LPU83_2132 (3-oxoacyl-[acyl-carrier-protein] synthase II), Rhizobium favelukesii [W6RA39]

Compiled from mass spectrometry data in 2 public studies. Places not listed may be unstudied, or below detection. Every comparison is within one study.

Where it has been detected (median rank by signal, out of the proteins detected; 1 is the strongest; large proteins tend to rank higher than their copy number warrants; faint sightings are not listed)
cultured cells	#400 of 3300 (1 study)

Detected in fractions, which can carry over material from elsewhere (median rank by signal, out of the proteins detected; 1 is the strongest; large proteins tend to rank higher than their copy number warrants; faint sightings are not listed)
cultured cells, membranes	#190 of 2800 (1 study)
cultured cells, cytosol	#300 of 1800 (1 study)